OCIAD1, OCIA domain containing 1 in Equus caballus

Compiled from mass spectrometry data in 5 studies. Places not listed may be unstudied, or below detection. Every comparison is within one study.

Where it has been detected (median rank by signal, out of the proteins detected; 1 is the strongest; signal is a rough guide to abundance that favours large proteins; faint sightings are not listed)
- right ventricle | no. 360 of 4600 (1 study)
- left ventricle | no. 670 of 3600 (2 studies, 310 to 1000)
- right atrium | no. 860 of 3900 (2 studies, 470 to 1300)
- left atrium | no. 840 of 3100 (3 studies, 470 to 1300)
- superficial digital flexor tendon | no. 1600 of 4600 (1 study)
- deep digital flexor tendon | no. 1600 of 3900 (1 study)
- common digital extensor tendon | no. 1700 of 3800 (1 study)
- myofibroblasts | no. 1600 of 3200 (1 study)